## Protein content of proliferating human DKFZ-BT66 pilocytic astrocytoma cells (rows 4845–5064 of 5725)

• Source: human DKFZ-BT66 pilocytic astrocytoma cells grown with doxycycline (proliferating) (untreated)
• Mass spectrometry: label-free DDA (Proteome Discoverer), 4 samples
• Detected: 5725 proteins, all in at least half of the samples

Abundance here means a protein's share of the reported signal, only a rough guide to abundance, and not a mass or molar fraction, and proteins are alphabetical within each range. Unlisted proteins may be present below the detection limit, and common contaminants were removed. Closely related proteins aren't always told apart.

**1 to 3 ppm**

| gene | description |
| --- | --- |
| ABCD1 | ATP-binding cassette sub-family D member 1 |
| ABHD17C | Alpha/beta hydrolase domain-containing protein 17C |
| ABLIM3 | Actin-binding LIM protein 3 |
| AHCYL2 | Adenosylhomocysteinase 3 |
| AHDC1 | Transcription factor Gibbin |
| ALDH1L1 | Cytosolic 10-formyltetrahydrofolate dehydrogenase |
| ALKBH4 | Alpha-ketoglutarate-dependent dioxygenase alkB homolog 4 |
| ANAPC5 | Anaphase-promoting complex subunit 5 |
| ANGEL2 | Protein angel homolog 2 |
| ARL15 | ADP-ribosylation factor-like protein 15 |
| ATN1 | Atrophin-1 |
| ATP2B2 | Plasma membrane calcium-transporting ATPase 2 |
| BAD | Bcl2-associated agonist of cell death |
| BAG4 | BAG family molecular chaperone regulator 4 |
| BCAR3 | Breast cancer anti-estrogen resistance protein 3 |
| BCOR | BCL-6 corepressor |
| BCR | Breakpoint cluster region protein |
| BGN | Biglycan |
| BLOC1S3 | Biogenesis of lysosome-related organelles complex 1 subunit 3 |
| C1GALT1C1 | C1GALT1-specific chaperone 1 |
| CAAP1 | Caspase activity and apoptosis inhibitor 1 |
| CACNB2 | Voltage-dependent L-type calcium channel subunit beta-2 |
| CAMSAP2 | Calmodulin-regulated spectrin-associated protein 2 |
| CAP2 | Adenylyl cyclase-associated protein 2 |
| CASC3 | Protein CASC3 |
| CASP7 | Caspase-7 |
| CBX6 | Chromobox protein homolog 6 |
| CCDC127 | Coiled-coil domain-containing protein 127 |
| CCNA2 | Cyclin-A2 |
| CCNH | Cyclin-H |
| CCNYL1 | Cyclin-Y-like protein 1 |
| CD58 | Lymphocyte function-associated antigen 3 |
| CDK2AP1 | Cyclin-dependent kinase 2-associated protein 1 |
| CEND1 | Cell cycle exit and neuronal differentiation protein 1 |
| CEP170B | Centrosomal protein of 170 kDa protein B |
| CEP44 | Centrosomal protein of 44 kDa |
| CFAP298 | Cilia- and flagella-associated protein 298 |
| CIP2A | Protein CIP2A |
| COL15A1 | Collagen alpha-1(XV) chain |
| COQ10B | Coenzyme Q-binding protein COQ10 homolog B, mitochondrial |
| COQ3 | Ubiquinone biosynthesis O-methyltransferase, mitochondrial |
| COX15 | Heme A synthase COX15 |
| CRELD2 | Protein disulfide isomerase CRELD2 |
| CRIM1 | Cysteine-rich motor neuron 1 protein |
| CRTC2 | CREB-regulated transcription coactivator 2 |
| CRYBG3 | Very large A-kinase anchor protein |
| CYHR1 | Cysteine and histidine-rich protein 1 |
| DCAF16 | DDB1- and CUL4-associated factor 16 |
| DCUN1D3 | DCN1-like protein 3 |
| DDX55 | ATP-dependent RNA helicase DDX55 |
| DOLPP1 | Dolichyldiphosphatase 1 |
| ECT2 | Protein ECT2 |
| EGLN1 | Egl nine homolog 1 |
| ENSEMBL:ENSBTAP00000037665 | (Bos taurus) similar to Pregnancy zone protein, partial |
| EPHB4 | Ephrin type-B receptor 4 |
| ESM1 | Endothelial cell-specific molecule 1 |
| EVA1A | Protein eva-1 homolog A |
| EYA3 | Protein phosphatase EYA3 |
| FAM20A | Pseudokinase FAM20A |
| FBLN2 | Fibulin-2 |
| FCGBP | IgGFc-binding protein |
| FGD6 | FYVE, RhoGEF and PH domain-containing protein 6 |
| FSD1 | Fibronectin type III and SPRY domain-containing protein 1 |
| FYTTD1 | UAP56-interacting factor |
| GCAT | 2-amino-3-ketobutyrate coenzyme A ligase, mitochondrial |
| GCFC2 | Intron Large complex component GCFC2 |
| GGT7 | Glutathione hydrolase 7 |
| GMEB1 | Glucocorticoid modulatory element-binding protein 1 |
| GPAT4 | Glycerol-3-phosphate acyltransferase 4 |
| GPHN | Gephyrin |
| GPRC5A | Retinoic acid-induced protein 3 |
| GPT2 | Alanine aminotransferase 2 |
| GSPT2 | Eukaryotic peptide chain release factor GTP-binding subunit ERF3B |
| GSTT1 | Glutathione S-transferase theta-1 |
| GTF2H1 | General transcription factor IIH subunit 1 |
| GTF2H2 | General transcription factor IIH subunit 2 |
| GTPBP6 | Putative GTP-binding protein 6 |
| HDAC3 | Histone deacetylase 3 |
| HEATR5A | HEAT repeat-containing protein 5A |
| HECTD4 | Probable E3 ubiquitin-protein ligase HECTD4 |
| HFE | Hereditary hemochromatosis protein |
| HMGN2 | Non-histone chromosomal protein HMG-17 |
| HSPA1L | Heat shock 70 kDa protein 1-like |
| KCNMA1 | Calcium-activated potassium channel subunit alpha-1 |
| KIAA0319L | Dyslexia-associated protein KIAA0319-like protein |
| KIAA1217 | Sickle tail protein homolog |
| KIAA1549L | UPF0606 protein KIAA1549L |
| KIF13A | Kinesin-like protein KIF13A |
| KIF1B | Kinesin-like protein KIF1B |
| KIFAP3 | Kinesin-associated protein 3 |
| KLHDC4 | Kelch domain-containing protein 4 |
| KRT7 | Keratin, type II cytoskeletal 7 |
| KTI12 | Protein KTI12 homolog |
| LHPP | Phospholysine phosphohistidine inorganic pyrophosphate phosphatase |
| LIG4 | DNA ligase 4 |
| LIPA | Lysosomal acid lipase/cholesteryl ester hydrolase |
| LPGAT1 | Acyl-CoA:lysophosphatidylglycerol acyltransferase 1 |
| LRRC41 | Leucine-rich repeat-containing protein 41 |
| LSG1 | Large subunit GTPase 1 homolog |
| LSM14B | Protein LSM14 homolog B |
| LYAR | Cell growth-regulating nucleolar protein |
| LZIC | Protein LZIC |
| LZTS2 | Leucine zipper putative tumor suppressor 2 |
| MAPT | Microtubule-associated protein tau |
| MEAF6 | Chromatin modification-related protein MEAF6 |
| MED10 | Mediator of RNA polymerase II transcription subunit 10 |
| MED13L | Mediator of RNA polymerase II transcription subunit 13-like |
| METTL15 | 12S rRNA N(4)-cytidine methyltransferase METTL15 |
| MFSD6 | Major facilitator superfamily domain-containing protein 6 |
| MIA2 | Melanoma inhibitory activity protein 2 |
| MIGA2 | Mitoguardin 2 |
| MLYCD | Malonyl-CoA decarboxylase, mitochondrial |
| MON1B | Vacuolar fusion protein MON1 homolog B |
| MPP1 | 55 kDa erythrocyte membrane protein |
| MRPS21 | Small ribosomal subunit protein bS21m |
| MSTO1 | Protein misato homolog 1 |
| MTHFS | 5-formyltetrahydrofolate cyclo-ligase |
| MTR | Methionine synthase |
| MTSS2 | Protein MTSS 2 |
| NADK | NAD kinase |
| NCOA2 | Nuclear receptor coactivator 2 |
| NDUFAF1 | Complex I intermediate-associated protein 30, mitochondrial |
| NDUFAF6 | NADH dehydrogenase (ubiquinone) complex I, assembly factor 6 |
| NFYC | Nuclear transcription factor Y subunit gamma |
| NHEJ1 | Non-homologous end-joining factor 1 |
| NISCH | Nischarin |
| NOC3L | Nucleolar complex protein 3 homolog |
| NPR2 | Atrial natriuretic peptide receptor 2 |
| NR2C2 | Nuclear receptor subfamily 2 group C member 2 |
| NUB1 | NEDD8 ultimate buster 1 |
| OSBPL9 | Oxysterol-binding protein-related protein 9 |
| PAK1 | Serine/threonine-protein kinase PAK 1 |
| PALS1 | Protein PALS1 |
| PARP2 | Poly [ADP-ribose] polymerase 2 |
| PATL1 | Protein PAT1 homolog 1 |
| PCDHGC3 | Protocadherin gamma-C3 |
| PIK3R2 | Phosphatidylinositol 3-kinase regulatory subunit beta |
| PIR | Pirin |
| PLPP3 | Phospholipid phosphatase 3 |
| PLSCR1 | Phospholipid scramblase 1 |
| PM20D2 | Xaa-Arg dipeptidase |
| PNPLA2 | Patatin-like phospholipase domain-containing protein 2 |
| POLR3C | DNA-directed RNA polymerase III subunit RPC3 |
| POM121 | Nuclear envelope pore membrane protein POM 121 |
| PPFIA4 | Liprin-alpha-4 |
| PPP4R3B | Serine/threonine-protein phosphatase 4 regulatory subunit 3B |
| PPT2 | Lysosomal thioesterase PPT2 |
| PRKD1 | Serine/threonine-protein kinase D1 |
| PRMT3 | Protein arginine N-methyltransferase 3 |
| PTPMT1 | Phosphatidylglycerophosphatase and protein-tyrosine phosphatase 1 |
| PTX3 | Pentraxin-related protein PTX3 |
| RAB33B | Ras-related protein Rab-33B |
| RAB6B | Ras-related protein Rab-6B |
| RASA2 | Ras GTPase-activating protein 2 |
| RBFA | Putative ribosome-binding factor A, mitochondrial |
| RBM34 | RNA-binding protein 34 |
| RBM4B | RNA-binding protein 4B |
| RIMOC1 | RAB7A-interacting MON1-CCZ1 complex subunit 1 |
| RMC1 | Regulator of MON1-CCZ1 complex |
| RPIA | Ribose-5-phosphate isomerase |
| RSBN1L | Lysine-specific demethylase RSBN1L |
| RSPRY1 | RING finger and SPRY domain-containing protein 1 |
| RTN4IP1 | NAD(P)H oxidoreductase RTN4IP1, mitochondrial |
| SCD | Stearoyl-CoA desaturase |
| SCUBE3 | Signal peptide, CUB and EGF-like domain-containing protein 3 |
| SEC22A | Vesicle-trafficking protein SEC22a |
| SENP6 | Sentrin-specific protease 6 |
| SETD1A | Histone-lysine N-methyltransferase SETD1A |
| SETD1B | Histone-lysine N-methyltransferase SETD1B |
| SFRP1 | Secreted frizzled-related protein 1 |
| SFXN2 | Sideroflexin-2 |
| SHTN1 | Shootin-1 |
| SLC25A29 | Mitochondrial basic amino acids transporter |
| SLC27A3 | Long-chain fatty acid transport protein 3 |
| SLC30A9 | Proton-coupled zinc antiporter SLC30A9, mitochondrial |
| SLC7A6OS | Probable RNA polymerase II nuclear localization protein SLC7A6OS |
| SLFN11 | Schlafen family member 11 |
| SP110 | Sp110 nuclear body protein |
| SRCAP | Helicase SRCAP |
| STING1 | Stimulator of interferon genes protein |
| SYNE1 | Nesprin-1 |
| SYTL2 | Synaptotagmin-like protein 2 |
| TARBP2 | RISC-loading complex subunit TARBP2 |
| TBC1D4 | TBC1 domain family member 4 |
| TIMM17A | Mitochondrial import inner membrane translocase subunit Tim17-A |
| TIMMDC1 | Complex I assembly factor TIMMDC1, mitochondrial |
| TK2 | Thymidine kinase 2, mitochondrial |
| TLK1 | Serine/threonine-protein kinase tousled-like 1 |
| TNIK | TRAF2 and NCK-interacting protein kinase |
| TNS2 | Tensin-2 |
| TNXB | Tenascin-X |
| TPST2 | Protein-tyrosine sulfotransferase 2 |
| TRMT11 | tRNA (guanine(10)-N(2))-methyltransferase TRMT11 |
| TRMT61B | tRNA (adenine(58)-N(1))-methyltransferase, mitochondrial |
| TSC22D1 | TSC22 domain family protein 1 |
| TSHZ3 | Teashirt homolog 3 |
| TTC13 | Tetratricopeptide repeat protein 13 |
| TWIST1 | Twist-related protein 1 |
| UBAP1 | Ubiquitin-associated protein 1 |
| URB2 | Unhealthy ribosome biogenesis protein 2 homolog |
| USE1 | Vesicle transport protein USE1 |
| USP34 | Ubiquitin carboxyl-terminal hydrolase 34 |
| UST | Uronyl 2-sulfotransferase |
| UTP25 | U3 small nucleolar RNA-associated protein 25 homolog |
| UTP3 | Something about silencing protein 10 |
| VMP1 | Vacuole membrane protein 1 |
| WIZ | Protein Wiz |
| XPO6 | Exportin-6 |
| XXYLT1 | Xyloside xylosyltransferase 1 |
| ZEB1 | Zinc finger E-box-binding homeobox 1 |
| ZFAND1 | AN1-type zinc finger protein 1 |
| ZFAND6 | AN1-type zinc finger protein 6 |
| ZFC3H1 | Zinc finger C3H1 domain-containing protein |
| ZMIZ1 | Zinc finger MIZ domain-containing protein 1 |
| ZNF143 | Zinc finger protein 143 |
| ZNF148 | Zinc finger protein 148 |
| ZNF316 | Zinc finger protein 316 |
| ZNF622 | Cytoplasmic 60S subunit biogenesis factor ZNF622 |
| ZNG1C | Zinc-regulated GTPase metalloprotein activator 1C |
| ZRSR2 | U2 small nuclear ribonucleoprotein auxiliary factor 35 kDa subunit-related protein 2 |